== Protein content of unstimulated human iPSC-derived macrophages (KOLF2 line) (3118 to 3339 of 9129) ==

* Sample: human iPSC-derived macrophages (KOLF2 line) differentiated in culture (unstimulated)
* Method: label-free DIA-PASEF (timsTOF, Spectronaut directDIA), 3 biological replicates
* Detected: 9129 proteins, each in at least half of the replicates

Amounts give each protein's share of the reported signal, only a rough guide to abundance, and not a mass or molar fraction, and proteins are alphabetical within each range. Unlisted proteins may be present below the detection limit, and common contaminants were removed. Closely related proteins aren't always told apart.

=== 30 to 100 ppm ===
AAGAB (Alpha- and gamma-adaptin-binding protein p34); AAK1 (AP2-associated protein kinase 1); AARSD1 (Alanyl-tRNA editing protein Aarsd1); ABCB10 (ATP-binding cassette sub-family B member 10, mitochondrial); ABCB7 (Iron-sulfur clusters transporter ABCB7, mitochondrial); ABCC3 (ATP-binding cassette sub-family C member 3); ACAD10 (Acyl-CoA dehydrogenase family member 10); ACSL5 (Long-chain-fatty-acid--CoA ligase 5); ADD3 (Gamma-adducin); AGA (N(4)-(beta-N-acetylglucosaminyl)-L-asparaginase); AGO1 (Protein argonaute-1); AGPAT1 (1-acyl-sn-glycerol-3-phosphate acyltransferase alpha); AGRN (Agrin); AIP (AH receptor-interacting protein); AKAP13 (A-kinase anchor protein 13); AKT1S1 (Proline-rich AKT1 substrate 1); AKT2 (RAC-beta serine/threonine-protein kinase); ALAD (Delta-aminolevulinic acid dehydratase); ANAPC16 (Anaphase-promoting complex subunit 16); AP1S2 (AP-1 complex subunit sigma-2); ARFGAP1 (ADP-ribosylation factor GTPase-activating protein 1); ARFGEF2 (Brefeldin A-inhibited guanine nucleotide-exchange protein 2); ARID1A (AT-rich interactive domain-containing protein 1A); ARL2 (ADP-ribosylation factor-like protein 2); ARMC1 (Armadillo repeat-containing protein 1); ARMC10 (Armadillo repeat-containing protein 10); ARRB2 (Beta-arrestin-2); ASPSCR1 (Tether containing UBX domain for GLUT4); ATG4B (Cysteine protease ATG4B).
ATM (Serine-protein kinase ATM); B4GALT7 (Beta-1,4-galactosyltransferase 7); BABAM1 (BRISC and BRCA1-A complex member 1); BAG6 (Large proline-rich protein BAG6); BANP (Protein BANP); BAZ1A (Bromodomain adjacent to zinc finger domain protein 1A); BCL2 (Apoptosis regulator Bcl-2); BNIP2 (BCL2/adenovirus E1B 19 kDa protein-interacting protein 2); BRAT1 (Integrator complex assembly factor BRAT1); BRD3 (Bromodomain-containing protein 3); BRIX1 (Ribosome biogenesis protein BRX1 homolog); BUD13 (BUD13 homolog); CD46 (Membrane cofactor protein); CDKN2AIP (CDKN2A-interacting protein); CHERP (Calcium homeostasis endoplasmic reticulum protein); CLASP1 (CLIP-associating protein 1); CLN5 (Bis(monoacylglycero)phosphate synthase CLN5); CLPP (ATP-dependent Clp protease proteolytic subunit, mitochondrial); CLPTM1L (Lipid scramblase CLPTM1L); CNOT9 (CCR4-NOT transcription complex subunit 9); COASY (Bifunctional coenzyme A synthase); COMMD9 (COMM domain-containing protein 9); CPSF4 (Cleavage and polyadenylation specificity factor subunit 4); CRBN (Protein cereblon); CSF2RA (Granulocyte-macrophage colony-stimulating factor receptor subunit alpha); CSTF1 (Cleavage stimulation factor subunit 1); CTBP2 (C-terminal-binding protein 2); CYB5A (Cytochrome b5); DDI2 (Protein DDI1 homolog 2).
DDX49 (Probable ATP-dependent RNA helicase DDX49); DDX52 (Probable ATP-dependent RNA helicase DDX52); DENND10 (DENN domain-containing protein 10); DHX35 (Probable ATP-dependent RNA helicase DHX35); DHX8 (ATP-dependent RNA helicase DHX8); DRAP1 (Dr1-associated corepressor); DYNLRB1 (Dynein light chain roadblock-type 1); ECM1 (Extracellular matrix protein 1); EEF1D (Elongation factor 1-delta); EIF2B4 (Translation initiation factor eIF2B subunit delta); ELAC2 (Zinc phosphodiesterase ELAC protein 2); EPB41 (Protein 4.1); EPN1 (Epsin-1); ETF1 (Eukaryotic peptide chain release factor subunit 1); EVI2B (Protein EVI2B); EXOSC2 (Exosome complex component RRP4); FAM20A (Pseudokinase FAM20A); FAP (Prolyl endopeptidase FAP); FDFT1 (Squalene synthase); FGD4 (FYVE, RhoGEF and PH domain-containing protein 4); FNDC3B (Fibronectin type III domain-containing protein 3B); FRMD8 (FERM domain-containing protein 8); FUNDC1 (FUN14 domain-containing protein 1); GAS7 (Growth arrest-specific protein 7); GDPD1 (Lysophospholipase D GDPD1); GFM2 (Ribosome-releasing factor 2, mitochondrial); GHITM (Growth hormone-inducible transmembrane protein); GNL3 (Guanine nucleotide-binding protein-like 3); GPRIN3 (G protein-regulated inducer of neurite outgrowth 3).
HDAC7 (Histone deacetylase 7); HDGFL2 (Hepatoma-derived growth factor-related protein 2); HMGB2 (High mobility group protein B2); HMGCS1 (Hydroxymethylglutaryl-CoA synthase, cytoplasmic); IMP3 (U3 small nucleolar ribonucleoprotein protein IMP3); ISOC1 (Isochorismatase domain-containing protein 1); ITSN1 (Intersectin-1); KCNK6 (Potassium channel subfamily K member 6); KIF13B (Kinesin-like protein KIF13B); KIF1B (Kinesin-like protein KIF1B); KPNA1 (Importin subunit alpha-5); KPNA5 (Importin subunit alpha-6); KRR1 (KRR1 small subunit processome component homolog); LAIR1 (Leukocyte-associated immunoglobulin-like receptor 1); LDAH (Lipid droplet-associated hydrolase); LIG1 (DNA ligase 1); LILRB3 (Leukocyte immunoglobulin-like receptor subfamily B member 3); LMAN2L (VIP36-like protein); LPCAT1 (Lysophosphatidylcholine acyltransferase 1); LRRC25 (Leucine-rich repeat-containing protein 25); LST1 (Leukocyte-specific transcript 1 protein); MACROD1 (ADP-ribose glycohydrolase MACROD1); MAGOHB (Protein mago nashi homolog 2); MAPK8IP3 (C-Jun-amino-terminal kinase-interacting protein 3); MAPKAP1 (Target of rapamycin complex 2 subunit MAPKAP1); MECR (Enoyl-[acyl-carrier-protein] reductase, mitochondrial); METAP1 (Methionine aminopeptidase 1); MICALL1 (MICAL-like protein 1); MKRN2 (E3 ubiquitin-protein ligase makorin-2).
MON1B (Vacuolar fusion protein MON1 homolog B); MOV10 (Helicase MOV-10); MPG (DNA-3-methyladenine glycosylase); MRE11 (Double-strand break repair protein MRE11); MROH1 (Maestro heat-like repeat-containing protein family member 1); MRPL1 (Large ribosomal subunit protein uL1m); MRPL13 (Large ribosomal subunit protein uL13m); MRPL35 (Large ribosomal subunit protein bL35m); MRPS7 (Small ribosomal subunit protein uS7m); MSRA (Mitochondrial peptide methionine sulfoxide reductase); MYL12B (Myosin regulatory light chain 12B); MYO1E (Unconventional myosin-Ie); NAT14 (Probable N-acetyltransferase 14); NCBP2 (Nuclear cap-binding protein subunit 2); NEU1 (Sialidase-1); NIPSNAP1 (Protein NipSnap homolog 1); NMI (N-myc-interactor); NOL6 (Nucleolar protein 6); NOP14 (Nucleolar protein 14); NPEPL1 (Probable aminopeptidase NPEPL1); NT5C3A (Cytosolic 5'-nucleotidase 3A); NUDCD2 (NudC domain-containing protein 2); NUDT3 (Diphosphoinositol polyphosphate phosphohydrolase 1); PACSIN2 (Protein kinase C and casein kinase substrate in neurons protein 2); PAFAH2 (Platelet-activating factor acetylhydrolase 2, cytoplasmic); PAIP2 (Polyadenylate-binding protein-interacting protein 2); PDLIM4 (PDZ and LIM domain protein 4); PGM1 (Phosphoglucomutase-1); PLD2 (Phospholipase D2).
PLEK2 (Pleckstrin-2); PLXNC1 (Plexin-C1); POLR2D (DNA-directed RNA polymerase II subunit RPB4); POLR2I (DNA-directed RNA polymerase II subunit RPB9); POLR3A (DNA-directed RNA polymerase III subunit RPC1); PPAT (Amidophosphoribosyltransferase); PPWD1 (Peptidylprolyl isomerase domain and WD repeat-containing protein 1); PRKAB1 (5'-AMP-activated protein kinase subunit beta-1); PRKRA (Interferon-inducible double-stranded RNA-dependent protein kinase activator A); PRPF31 (U4/U6 small nuclear ribonucleoprotein Prp31); PRRC2A (Protein PRRC2A); PSMD9 (26S proteasome non-ATPase regulatory subunit 9); PSME4 (Proteasome activator complex subunit 4); PSMG2 (Proteasome assembly chaperone 2); PUM3 (Pumilio homolog 3); PURB (Transcriptional regulator protein Pur-beta); QTRT1 (Queuine tRNA-ribosyltransferase catalytic subunit 1); RAB27B (Ras-related protein Rab-27B); RAB34 (Ras-related protein Rab-34); RABEP1 (Rab GTPase-binding effector protein 1); RABL6 (Rab-like protein 6); RDH10 (Retinol dehydrogenase 10); RETSAT (All-trans-retinol 13,14-reductase); RIPK3 (Receptor-interacting serine/threonine-protein kinase 3); RIPOR1 (Rho family-interacting cell polarization regulator 1); RPA2 (Replication protein A 32 kDa subunit); RPRD1A (Regulation of nuclear pre-mRNA domain-containing protein 1A); RPS6KA2 (Ribosomal protein S6 kinase alpha-2); RTN3 (Reticulon-3).
RTN4IP1 (NAD(P)H oxidoreductase RTN4IP1, mitochondrial); SBDS (Ribosome maturation protein SBDS); SCAF8 (SR-related and CTD-associated factor 8); SCYL2 (SCY1-like protein 2); SEC22A (Vesicle-trafficking protein SEC22a); SEH1L (Nucleoporin SEH1); SH3BP1 (SH3 domain-binding protein 1); SHPK (Sedoheptulokinase); SIRPB1 (Signal-regulatory protein beta-1 isoform 3); SLC25A6 (ADP/ATP translocase 3); SLC2A8 (Solute carrier family 2, facilitated glucose transporter member 8); SLC30A7 (Zinc transporter 7); SLC38A10 (Solute carrier family 38 member 10); SLC39A8 (Metal cation symporter ZIP8); SLC43A3 (Equilibrative nucleobase transporter 1); SLC7A1 (High affinity cationic amino acid transporter 1); SNAP29 (Synaptosomal-associated protein 29); SNRPB2 (U2 small nuclear ribonucleoprotein B''); SNX1 (Sorting nexin-1); SNX29 (Sorting nexin-29); SPCS3 (Signal peptidase complex subunit 3); SRGAP2 (SLIT-ROBO Rho GTPase-activating protein 2); SRI (Sorcin); STAT5A (Signal transducer and activator of transcription 5A); TBL1XR1 (F-box-like/WD repeat-containing protein TBL1XR1); TBRG4 (FAST kinase domain-containing protein 4); TEP1 (Telomerase protein component 1); TEX264 (Testis-expressed protein 264); THNSL1 (Threonine synthase-like 1).
TMBIM6 (Bax inhibitor 1); TMEM106B (Transmembrane protein 106B); TMEM222 (Transmembrane protein 222); TNFAIP3 (Tumor necrosis factor alpha-induced protein 3); TRMT1L (tRNA (guanine(27)-N(2))-dimethyltransferase); TTC7A (Tetratricopeptide repeat protein 7A); TXNDC15 (Thioredoxin domain-containing protein 15); UBE2E2 (Ubiquitin-conjugating enzyme E2 E2); UBE2H (Ubiquitin-conjugating enzyme E2 H); UBR5 (E3 ubiquitin-protein ligase UBR5); USP9X (Ubiquitin carboxyl-terminal hydrolase 9X); UTP4 (U3 small nucleolar RNA-associated protein 4 homolog); VTA1 (Vacuolar protein sorting-associated protein VTA1 homolog); WDR26 (WD repeat-containing protein 26); WDR36 (WD repeat-containing protein 36); WDR5 (WD repeat-containing protein 5); XPO4 (Exportin-4); ZC3H14 (Zinc finger CCCH domain-containing protein 14); ZCCHC8 (Zinc finger CCHC domain-containing protein 8).